# hoe-1 (Zinc phosphodiesterase ELAC protein 2 homolog) in Caenorhabditis elegans

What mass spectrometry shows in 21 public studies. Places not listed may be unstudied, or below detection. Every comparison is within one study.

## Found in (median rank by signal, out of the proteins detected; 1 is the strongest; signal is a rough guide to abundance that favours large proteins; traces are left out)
larva [no. 1600 of 3300 (1 study)]
L4 larva [no. 2300 of 6000 (1 study)]
whole animal [no. 2200 of 4700 (4 studies, 1400 to 2300)]
whole organism [no. 2200 of 4800 (4 studies, 1200 to 2900)]
whole body [no. 2300 of 5200 (6 studies, 1200 to 3000)]
young adult [no. 2400 of 5200 (2 studies, 1500 to 3300)]
gonad [no. 1900 of 2700 (1 study)]

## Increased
single whole adult Caenorhabditis elegans worms | adult day 10 vs adult day 1 | 1.8x (n=10)
single whole aged Caenorhabditis elegans worms | mobility class C vs mobility class A | 1.6x (n=10)
single whole aged Caenorhabditis elegans worms | mobility class C vs mobility class B | 1.7x (n=10)
whole L1 larvae of Caenorhabditis elegans (wild type N2) | UV-B (60 mJ/cm2, 6 h) vs mock treatment | 1.6x (n=5)
whole L1 larvae of Caenorhabditis elegans lin-52(n771) mutants | UV-B (60 mJ/cm2, 6 h) vs mock treatment | 1.8x (n=5)
insoluble protein aggregates from Caenorhabditis elegans | day 6 vs day 0, wild type | 2.6x (n=3)
whole adult C. elegans worms | day 5 vs day 1 of adulthood, wild type | 2.8x (n=4)
whole adult C. elegans worms | day 15 vs day 1 of adulthood, wild type | 1.8x (n=4)
whole adult Caenorhabditis elegans worms fed E. coli HT115 | ncl-1 RNAi vs control RNAi at adult day 2 | 1.7x (n=5)
whole adult Caenorhabditis elegans worms fed E. coli HT115 | ncl-1 RNAi vs control RNAi at adult day 6 | 1.7x (n=5)
whole adult Caenorhabditis elegans worms fed E. coli HT115 | ncl-1 RNAi vs control RNAi at adult day 12 | 2.1x (n=5)
whole 4-day-old adult Caenorhabditis elegans EG1285 unc-47p::GFP GABAergic reporter worms | 200 µg/mL silica nanoparticles vs water mock control | 1.6x (n=6)
1-day-old adult Caenorhabditis elegans wild-type worms | cisplatin (300 ug/ml, 6 h) vs untreated | 1.4x (n=4)
1-day-old adult Caenorhabditis elegans sek-1 mutant worms | cisplatin (300 ug/ml, 6 h) vs untreated, in sek-1 mutants | 1.3x (n=4)

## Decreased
whole Caenorhabditis elegans worms | ufd-3 mutant vs wild type | 1.5x (n=3)